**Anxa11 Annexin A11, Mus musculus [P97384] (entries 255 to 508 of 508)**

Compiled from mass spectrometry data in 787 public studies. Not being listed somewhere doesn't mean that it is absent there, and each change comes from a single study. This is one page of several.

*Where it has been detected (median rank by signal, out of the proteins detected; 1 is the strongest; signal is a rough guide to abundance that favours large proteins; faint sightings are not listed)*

- immortalized macrophages [no. 1200 of 3400 (2 studies, 840 to 1600)]
- dentate gyrus granule cell layer [no. 1300 of 3700 (1 study)]
- TtT/GF cells [no. 950 of 2000 (1 study)]
- Y1 cells [no. 1300 of 3400 (1 study)]
- cerebral microvessels [no. 1000 of 2300 (1 study)]
- intestinal villus [no. 690 of 1000 (1 study)]
- AML12 cells [no. 1400 of 4100 (3 studies, 220 to 1700)]
- prefrontal cortex [no. 1700 of 5600 (4 studies, 1300 to 1900)]
- sperm [no. 1500 of 4600 (2 studies, 760 to 2300)]
- reticulocytes [no. 1000 of 2000 (1 study)]
- heart infarct border zone [no. 1300 of 2900 (1 study)]
- testis [no. 1700 of 5200 (9 studies, middle half 1600 to 1800)]
- cortex [no. 1700 of 5400 (2 studies, 1400 to 2000)]
- renal proximal tubule cells [no. 1100 of 2000 (1 study)]
- neural stem cells [no. 1300 of 3100 (1 study)]
- pancreatic epithelial cells [no. 1700 of 5400 (1 study)]
- cortical GFP-negative cells [no. 1500 of 3900 (2 studies, 1200 to 1800)]
- kidney (Mus musculus with Mouse kidney parvovirus) [no. 1100 of 2100 (1 study)]
- NSC-34 cells [no. 1900 of 6300 (1 study)]
- frontal cortex [no. 1800 of 5400 (2 studies)]
- lung tumor-derived cells [no. 1000 of 1800 (1 study)]
- cardiac outflow tract [no. 1900 of 6200 (1 study)]
- back skin [no. 1500 of 3600 (1 study)]
- corpus callosum [no. 1800 of 5100 (2 studies, 1700 to 1900)]
- cerebral cortex [no. 2000 of 6300 (11 studies, middle half 1500 to 2400)]
- cortical cultures [no. 1700 of 4200 (1 study)]
- osteoclasts [no. 1500 of 3400 (1 study)]
- hippocampal CA pyramidal cell layer [no. 1600 of 3800 (1 study)]
- J774A.1 cells [no. 2000 of 5900 (1 study)]
- CT26 cells [no. 1200 of 2100 (1 study)]
- granulosa cells [no. 1500 of 3200 (1 study)]
- IMG microglial cells [no. 2300 of 7700 (2 studies, 1900 to 2800)]
- BMA3.1A7 cells [no. 2000 of 5500 (1 study)]
- forebrain excitatory neurons [no. 1800 of 4700 (1 study)]
- cecal contents (microbial community with Mus musculus) [no. 1200 of 1800 (1 study)]
- embryo [no. 2100 of 5700 (1 study)]
- brain [no. 2100 of 5700 (36 studies, middle half 1700 to 2300)]
- cortico-hippocampal neurons [no. 1800 of 4000 (1 study)]
- RIL-175 cells [no. 1200 of 1900 (1 study)]
- fetal liver HSPCs [no. 1700 of 3800 (1 study)]
- cortical cultures (Mus musculus with Human alphaherpesvirus 1) [no. 1900 of 4100 (1 study)]
- lens fiber cells [no. 1400 of 2400 (1 study)]
- mIMCD-3 cells [no. 2000 of 4700 (1 study)]
- nucleus accumbens [no. 2200 of 5400 (1 study)]
- cancer-associated fibroblasts [no. 2300 of 5500 (1 study)]
- round spermatids [no. 2400 of 6100 (2 studies, 2300 to 2600)]
- motor cortex [no. 1400 of 2100 (1 study)]
- midbrain [no. 2200 of 5100 (1 study)]
- cerebellum [no. 2500 of 6000 (7 studies, 1600 to 4200)]
- thalamus [no. 3000 of 8800 (1 study)]
- MH22a cells [no. 2600 of 6300 (1 study)]
- Pfa1 embryonic fibroblasts [no. 1900 of 2800 (1 study)]
- hypothalamus [no. 3000 of 6600 (4 studies, 2200 to 4800)]
- cortical neurons [no. 3100 of 6900 (1 study)]
- full-grown oocytes [no. 2600 of 4200 (1 study)]
- striatum [no. 3000 of 5700 (7 studies, 2000 to 3300)]
- KP-1 cells [no. 2400 of 3600 (1 study)]
- morula [no. 2600 of 4300 (2 studies, 1800 to 3500)]
- cultured hippocampal neurons [no. 2700 of 4400 (1 study)]
- primary neurons [no. 4300 of 9200 (1 study)]
- spinal cord neural stem cells [no. 3300 of 5400 (1 study)]
- hippocampal graft (Homo sapiens with Mus musculus) [no. 4100 of 7600 (1 study)]
- neural retina [no. 4000 of 6200 (2 studies, 3100 to 4900)]
- somites [no. 4500 of 7500 (1 study)]
- head [no. 4000 of 5800 (1 study)]
- posterior presomitic mesoderm [no. 4900 of 7800 (1 study)]
- retina [no. 4700 of 7300 (3 studies, 3000 to 4900)]
- anterior presomitic mesoderm [no. 5000 of 7500 (1 study)]
- embryo head [no. 5000 of 7400 (1 study)]

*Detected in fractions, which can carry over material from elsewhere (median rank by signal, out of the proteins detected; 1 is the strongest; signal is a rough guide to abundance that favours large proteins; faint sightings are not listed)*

- 4T1 cells, small extracellular vesicles [no. 76 of 3300 (2 studies, 30 to 120)]
- T cells, extracellular vesicles [no. 35 of 620 (1 study)]
- lung, extracellular vesicles [no. 75 of 2600 (1 study)]
- placenta, extracellular vesicles [no. 64 of 1200 (1 study)]
- bone marrow neutrophils, neutrophil extracellular traps [no. 130 of 4600 (1 study)]
- T-cell blasts, exosomes [no. 120 of 3100 (1 study)]
- bone marrow neutrophils, neutrophil extracellular traps (Mus musculus with SFTS virus) [no. 150 of 4200 (1 study)]
- dermal microvascular endothelial cells, extracellular vesicles [no. 140 of 3300 (1 study)]
- brain microvessels, microvascular fragments [no. 260 of 9100 (1 study)]
- MC3T3-E1 osteoblasts, extracellular vesicles [no. 98 of 650 (1 study)]
- bone marrow-derived macrophages, phagosomes [no. 180 of 2100 (1 study)]
- T-cell blasts, T-cell immunological synaptosomes [no. 230 of 3300 (1 study)]
- 4T1 cells, extracellular vesicles [no. 140 of 1100 (1 study)]
- gastrocnemius muscle, soluble fraction [no. 290 of 4300 (1 study)]
- cytotoxic T cells, extracellular vesicles [no. 170 of 1500 (1 study)]
- tail tendon, soluble fraction [no. 230 of 2600 (1 study)]
- heart, decellularized extracellular matrix [no. 250 of 2600 (1 study)]
- 4T1 cells, microvesicles [no. 110 of 460 (1 study)]
- brain, membranes [no. 240 of 2300 (2 studies, 180 to 310)]
- lung, insoluble fraction [no. 220 of 2000 (1 study)]
- bone marrow, cytoplasm [no. 440 of 7300 (1 study)]
- kidney, extracted fraction [no. 270 of 2300 (1 study)]
- B16-F1R2 cells, extracellular vesicles [no. 220 of 1500 (1 study)]
- brain endothelial cells, extracellular vesicles [no. 430 of 4900 (1 study)]
- skeletal muscle, soluble fraction [no. 340 of 3100 (1 study)]
- 67NR cells, extracellular vesicles [no. 140 of 510 (1 study)]
- intestinal organoids, mitochondria [no. 330 of 2700 (1 study)]
- adipocytes, extracellular vesicles [no. 270 of 1800 (1 study)]
- heart left ventricle, soluble fraction [no. 400 of 3800 (1 study)]
- cultured cancer cell lines, extracellular vesicles [no. 260 of 1400 (1 study)]
- bone marrow-derived dendritic cells, phagosomes [no. 340 of 2300 (1 study)]
- skeletal muscle, cytosol [no. 280 of 1500 (1 study)]
- mesothelial cells, cytosol [no. 480 of 4200 (1 study)]
- B16-F10 cells, extracellular vesicles [no. 290 of 1500 (1 study)]
- RAW264.7 cells, phagosomes [no. 390 of 2800 (1 study)]
- lung, soluble fraction [no. 340 of 1900 (1 study)]
- MH-S cells, extracellular vesicles [no. 580 of 4300 (1 study)]
- SCLC cells, extracellular vesicles [no. 440 of 2300 (1 study)]
- embryonic fibroblasts, cytoplasm [no. 410 of 2000 (1 study)]
- E0771 LM2 cells, plasma membrane [no. 530 of 3300 (1 study)]
- TKE2 cells, extracellular vesicles [no. 320 of 1200 (1 study)]
- bone marrow c-Kit+ cells, culture medium [no. 300 of 1000 (1 study)]
- embryonic stem cells, chromatin [no. 830 of 7900 (1 study)]
- C2C12 cells, cytoplasm [no. 780 of 6900 (1 study)]
- MC3T3-E1 cells, matrix vesicles [no. 380 of 1600 (1 study)]
- brain, extracellular vesicles [no. 520 of 2900 (2 studies, 460 to 580)]
- heart, membranes [no. 680 of 4900 (1 study)]
- brown adipose tissue, mitochondria [no. 660 of 4300 (1 study)]
- astrocytes, culture medium [no. 600 of 3400 (1 study)]
- Engelbreth-Holm-Swarm sarcoma, extracellular matrix [no. 420 of 1600 (1 study)]
- testis, 80S ribosomes [no. 390 of 1400 (1 study)]
- B16-F1 cells, extracellular vesicles [no. 410 of 1500 (1 study)]
- gonadal white adipocytes, culture medium [no. 900 of 6900 (1 study)]
- bone marrow, membranes [no. 1000 of 8500 (1 study)]
- iKras PDAC cells, RNA-bound proteins (OOPS interface) [no. 580 of 2600 (1 study)]
- embryonic stem cells, nucleus [no. 860 of 5400 (2 studies, 640 to 1100)]
- small intestinal epithelial cells, cytosol [no. 830 of 4900 (1 study)]
- stem cells, chromatin [no. 770 of 4300 (1 study)]
- hippocampus, synaptosomes [no. 1200 of 8100 (1 study)]
- epiblast stem cells, chromatin [no. 820 of 4000 (1 study)]
- liver, cytoplasm [no. 1200 of 6600 (1 study)]
- lung, nuclear extract [no. 1200 of 7400 (1 study)]
- iKras PDAC cells, OOPS organic phase [no. 770 of 2600 (1 study)]
- hippocampus, P2 membrane fraction [no. 830 of 2900 (1 study)]
- pancreas, soluble fraction [no. 990 of 4000 (1 study)]
- hippocampus, cytosol [no. 1400 of 7800 (1 study)]
- brain and spinal cord, myelin [no. 1100 of 4400 (1 study)]
- embryonic stem cells, cytosol [no. 930 of 3300 (1 study)]
- cerebral cortex, cytosol [no. 1600 of 8200 (1 study)]
- cerebral cortex, synaptosomes [no. 1700 of 8100 (1 study)]
- striatum, synaptosomes [no. 1700 of 7800 (1 study)]
- cerebral cortex, synaptoneurosomes [no. 2100 of 8600 (1 study)]
- kidney, nuclear extract [no. 2100 of 7200 (1 study)]

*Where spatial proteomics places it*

- cytoplasm [liver]

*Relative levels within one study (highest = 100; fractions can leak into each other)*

- mesangial cells 100, glomerular endothelial cells 100, podocytes 32
- kidney 100, liver 64, brain 42
- lung 100, thymus 28, spleen 22, kidney 10
- blastocyst 100, morula 52, 8-cell embryo 28, 4-cell embryo 26, down to MII oocytes 17
- cultured microglia 100, microglia 80, BV-2 cells 32
- hippocampus 100, cerebellum 50, cerebral cortex 47
- kidney 100, liver 75, brain 43
- skeletal muscle 100, large intestine 71, bone marrow 64, stomach 42, down to brain 13
- sciatic nerve 100, paw skin 99, dorsal root ganglion 48, dorsal spinal cord 20
- septum 100, hippocampus 88, frontal cortex 75, olfactory bulb 53, down to tectum 39
- fractions of 4T1 cells: small extracellular vesicles 100, large extracellular vesicles 67, 2800 g pellet 59, blebbisomes 9, down to motile vesicles 8

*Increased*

- 3T3-L1 adipocytes differentiated in culture | Lactobacillus reuteri lysate vs untreated, day 8 of differentiation | 2× (n=4)
- mouse Ba/F3 cells expressing FLT3-ITD with the insertion in the juxtamembrane domain | quizartinib (24 h) vs untreated | 1.6× (n=4)
- blastocysts from C57BL/6J female x PWK/PhJ male mice, cultured in vitro from 8-cell embryos vs full-grown oocytes of C57BL/6J female mice | blastocyst vs full-grown oocyte | 18× (n=2)
- single pre-implantation mouse embryos | mTOR inhibitor (2 days) vs normal E4.5 | 1.6× (n=5)
- brain of C57BL/6J mice | 4 weeks vs 1 week of age | 2.8× (n=9)
- EpCAM+ colonic epithelial cells sorted from distal colon of C57BL/6 mice | C. rodentium-attached vs non-attached cells, wild-type infection at 6 dpi | 1.3× (n=3)
- mouse E14Tg2a embryonic stem cells | epiblast-like stem cells (72 h) vs 2iL ground state | 1.9× (n=3)
- female 1.8 XX mouse embryonic stem cells | XO vs XX wild type | 1.6× (n=6)
- female 1.8 XX mouse embryonic stem cells | Klhl13 and Dusp9 heterozygous deletion vs XX wild type | 1.6× (n=6)
- mouse E14 embryonic stem cells | mTOR inhibitor (48 h) vs untreated | 1.7× (n=3)
- medium conditioned for 24 h by gonadal white adipose tissue adipocytes from high-fat-diet-fed mice | medium from Atg7 knockout adipocytes vs medium from wild type adipocytes, both on high-fat diet | 1.5× (n=4)
- neutrophils differentiated from mouse Hoxb8 cells for 4 days vs mouse Hoxb8 cell-derived progenitors, before differentiation | day 4 neutrophils vs day 0 progenitors, control cells | 10× (n=3)
- mouse kidney medullary (KM) cells | ethanol vs untreated, in Bbs4 knockout cells | 2.5× (n=3)
- liver of C57BL/6J mice | 4 weeks vs 1 week of age | 1.7× (n=10)
- quiescent primary lung fibroblasts from mice, grown to confluence in culture | 32 °C vs 37 °C, both in 350 mOsm/l medium | 1.5× (n=2)
- oocyte-like cells (mini-oocytes) induced in culture from mouse embryonic stem cells vs fully grown oocytes collected from ovaries of mice | 4F mini-oocytes (day 21) vs in vivo fully grown oocytes | 4.4× (n=3)
- oocyte-like cells (mini-oocytes) induced in culture from mouse embryonic stem cells vs fully grown oocytes collected from ovaries of mice | 8F mini-oocytes (day 21) vs in vivo fully grown oocytes | 10× (n=3)
- purified monocytic myeloid-derived suppressor cells differentiated ex vivo from bone marrow of C57BL/6 mice vs ex vivo differentiated bone marrow-derived myeloid cells of C57BL/6 mice cultured in B16F0-MCSF conditioned medium | monocytic MDSC vs TAM | 4× (n=3)
- mouse NIH-3T3 fibroblasts | valinomycin vs vehicle | 2.2× (n=3)
- pancreas of mice | cerulein-induced acute pancreatitis vs sham | 1.6× (n=6)
- primary hepatocytes isolated from liver of adult male C57BL/6NTac mice and 2D-cultured vs liver of adult male C57BL/6NTac mice | 24 h 2D culture of primary hepatocytes vs whole liver | 2.6× (n=8)
- primary myoblasts isolated from mouse gastrocnemius muscle and expanded in culture | ERK inhibitor (24 h) vs DMSO | 1.9× (n=3)
- sorted male germ cells from mouse testis | round spermatids vs late diplotene spermatocytes | 2.3× (n=3)
- skin of mice | skin incision vs sham | 1.7× (n=3)
- spleen of C57BL/6J mice | 4 weeks vs 1 week of age | 1.5× (n=10)
- testis of 11-month-old male mice | human aromatase overexpression (AROM+) vs wild type | 2× (n=3)

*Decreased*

- aorta arch of adult male Ldlr-/- mice | high-fat diet vs normal chow diet | 2.1× (n=5)
- aorta segments of adult male Apoe-/- mice | angiotensin II infusion vs saline | 2× (n=48)
- aorta segments of adult male Ldlr-/- mice | angiotensin II infusion vs saline | 2× (n=48)
- aorta of Ldlr-deficient mice | high-fat diet vs regular chow diet, 6 months | 1.7× (n=4)
- primary B cells from mouse lymph nodes, activated in culture | LPS + IL-4 stimulation vs naive | 2.6× (n=3)
- primary B cells from mouse lymph nodes | activated vs naive | 2.1× (n=3)
- CD19+ B cells sorted from lymph nodes of adult C57BL/6 mice | LPS and IL-4 (24 h) vs naive | 1.9× (n=3)
- B cells purified from lymph nodes of adult C57BL/6 mice | anti-CD40 + IL-4 (40 h) vs naive | 2.9× (n=3)
- B cells purified from lymph nodes of adult C57BL/6 mice | anti-IgM (40 h) vs naive | 2.3× (n=3)
- B cells purified from lymph nodes of adult C57BL/6 mice | anti-IgM + anti-CD40 (40 h) vs naive | 2.9× (n=3)
- B cells purified from lymph nodes of adult C57BL/6 mice | anti-IgM + anti-CD40 + IL-4 (40 h) vs naive | 3.5× (n=3)
- B cells purified from lymph nodes of adult C57BL/6 mice | anti-IgM + IL-4 (40 h) vs naive | 3.7× (n=3)
- naive CD4 T cells sorted from lymph nodes of mice | 24 h anti-CD3/CD28 activation vs resting, wild type | 2.1× (n=3)
- primary CD4+ T cells from mice transduced with an empty vector | CD3/CD28 activation for 48 h vs non-stimulated, empty vector | 1.5× (n=4)
- CD8+ T cells from wild-type mice | CD3/CD28 stimulation for 48 h vs not stimulated, Foxk1 knockout | 3× (n=4)
- astrocytes cultured from postnatal cerebral cortex of C57BL/6J mice | EGF + bFGF vs bFGF alone (10-day culture) | 1.7× (n=4)
- mouse embryonic fibroblasts and early iPSC colonies during reprogramming with Yamanaka factors | CYLD-deficient vs wild-type, day 4 of reprogramming | 1.9× (n=3)
- mouse embryonic fibroblasts and early iPSC colonies during reprogramming with Yamanaka factors | day 3 vs day 0 of reprogramming, CYLD-deficient | 2× (n=3)
- 46C mouse embryonic stem cells | 2i + LIF medium vs serum + LIF medium | 1.6× (n=2)
- gastrocnemius muscle of adult male mice | COX10 knockout vs wild type | 1.5× (n=3)
- mouse embryonic stem cell-derived gastruloids | 72 h vs 0 h | 1.6× (n=3)
- mouse embryonic stem cell-derived gastruloids | 96 h vs 0 h | 1.5× (n=3)
- mouse embryonic stem cell-derived gastruloids | 120 h vs 0 h | 1.8× (n=3)
- ultrapure mitochondria isolated from hearts of 17-week-old mice | Ssbp1 knockout vs control | 3.1× (n=5)
- heart tissue of mice | heterozygous Chchd10 mutant knock-in vs wild type | 1.3× (n=4)
- heart of young mice | cardiac-specific Cox10 knockout vs wild type | 1.3× (n=5)
- immortalized bone-marrow-derived macrophages from mice | Pam3CSK4 priming then transfected Kdo2-lipid A vs untreated | 1.6× (n=3)
- immortalized bone-marrow-derived macrophages from mice | Pam3CSK4 priming then transfected lipid IVa vs untreated | 1.6× (n=3)
- intestinal epithelial cells isolated from the colon of mice | wild-type Citrobacter rodentium infection vs uninfected | 1.4× (n=2)
- leukemia stem cell-enriched GFP+Kit+ bone marrow cells from mice transplanted with LSK cells transduced with an oncogene | AML1-ETO-driven vs MLL-AF9-driven leukemia | 1.7× (n=4)
- ultrapure mitochondria isolated from liver of adult male C57BL/6N mice on a chow diet | IMT vs vehicle, both on a chow diet | 1.9× (n=3)
- SILAC heavy-labelled mouse MIN6 insulinoma cells | lean-mouse adipocyte EVs (ultracentrifugation) vs vehicle | 1.6× (n=4)
- naive CD4+ T cells purified from spleens of mice | 24 h activation with anti-CD3/CD28 vs resting, young mice | 2× (n=3)
- oocytes isolated from mouse ovaries | postnatal day 10 vs day 5 | 2.4× (n=6)
- oocytes isolated from mouse ovaries | postnatal day 15 vs day 10 | 3.4× (n=6)
- flow-sorted splenic CD4+ T cells from Plasmodium chabaudi-infected mice at day 6 of infection | activated (CD11a-positive) vs control (CD11a-negative) CD4+ T cells, in P2rx7 knockout mice | 1.8× (n=3)
- synaptic membrane fraction from striatum of mice | glutamatergic neuron-specific Fbxo7 knockout vs wild type | 1.6× (n=3)
- superior mesenteric artery of 14-week-old mice | smooth muscle-specific LRP1 knockout vs wild type | 2× (n=4)
- tears of adult female mice | corneal abrasion (18 h) vs basal, in Pax6+/+ mice | 1.7× (n=5)
- tears of adult female mice | corneal abrasion (18 h) vs basal, in Pax6+/- mutant mice | 1.5× (n=5)
- in vitro differentiated Th17 T cells from mouse | Stat3 S727 mutant vs wild type | 1.7× (n=4)

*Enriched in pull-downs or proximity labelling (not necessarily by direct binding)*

- streptavidin pull-downs from plantar paw skin of adult mice fed biotin water | Advillin-Cre TurboID vs Cre-negative control, both given biotin water | 7× (n=9)

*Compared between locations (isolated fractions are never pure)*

- Mus musculus 4T1 cells | big EVs vs small EVs | 9.4× lower (n=3)
- extracellular vesicles from mouse 4T1 breast cancer cells | MoVes vs small EVs | 11× lower (n=3)
- extracellular vesicles from mouse 4T1 breast cancer cells | MoVes vs large EVs | 9.5× lower (n=3)
- Mus musculus | brain capillary fraction vs whole brain lysate | 6.3× higher (n=4)
- Mus musculus | isolated brain endothelial cells vs full brain tissue | 5.1× higher (n=4)
- Mus musculus | cerebellum vs frontal cortex | 1.5× lower (n=8)
- Mus musculus | tuft cells vs secretory progenitors and deep crypt secretory cells | 1.9× higher (n=3)
- Mus musculus | dorsal spinal cord vs dorsal root ganglia | 2.4× lower (n=6)
- fractions of E14 mouse embryonic stem cells | nuclear extract vs cytosolic fraction | 10× lower (n=2)
- FACS-sorted cells from mouse embryonic stem cell-derived gastruloids | BFP-positive vs reporter-negative cells | 2.1× higher (n=3)
- FACS-sorted cells from mouse embryonic stem cell-derived gastruloids | RFP-positive vs reporter-negative cells | 1.7× lower (n=3)
- Mus musculus | hippocampus vs cerebral cortex | 1.7× higher (n=16)
- Mus musculus | kidney vs brain | 2.4× higher (n=2)
- Mus musculus | kidney vs brain | 2.3× higher (n=2)
- Mus musculus nuclear extract | kidney vs liver, ZT4 | 2.1× higher (n=3)
- Mus musculus nuclear extract | kidney vs liver, ZT7 | 2.7× higher (n=3)
- Mus musculus nuclear extract | kidney vs liver, ZT10 | 2.1× higher (n=3)
- Mus musculus | liver vs brain | 1.5× higher (n=2)
- Mus musculus | liver vs brain | 1.7× higher (n=2)
- Mus musculus | lung vs kidney | 8.5× higher (n=3)
- Mus musculus membranes | lung vs liver | 2.8× higher (n=3)
- Mus musculus nuclear extract | lung vs liver, ZT7 | 8.9× higher (n=3)
- Mus musculus nuclear extract | lung vs liver, ZT10 | 3× higher (n=3)
- Mus musculus | sorted mast cells vs total peritoneal exudate cells | 2.4× higher (n=6)
- Mus musculus | podocytes vs endothelial cells | 2.8× lower (n=5)
- Mus musculus | preCFU-E vs preMegE, both wild type | 1.7× lower (n=3)
- Mus musculus T-cell blasts | TIS vs parental cell lysate | 6.1× higher (n=3)
- Mus musculus T-cell blasts | exosomes vs parental cell lysate | 19× higher (n=3)
- Mus musculus T-cell blasts | TIS vs parental cell lysate | 4.9× higher (n=3)
- Mus musculus T-cell blasts | exosomes vs parental cell lysate | 18× higher (n=3)

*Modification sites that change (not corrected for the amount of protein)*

- Y480 phosphorylation (P97384): mouse NMuMG mammary epithelial cells stably expressing the indicated construct | Fgfr2 lacking exon 18 fused to Bicc1 vs full-length Fgfr2 fused to Bicc1 | 1.9× higher (n=3)
- Y480 phosphotyrosine (P97384): mouse NMuMG mammary epithelial cells stably expressing the indicated construct | Fgfr2 lacking exon 18 vs full-length Fgfr2 | 1.6× lower (n=3)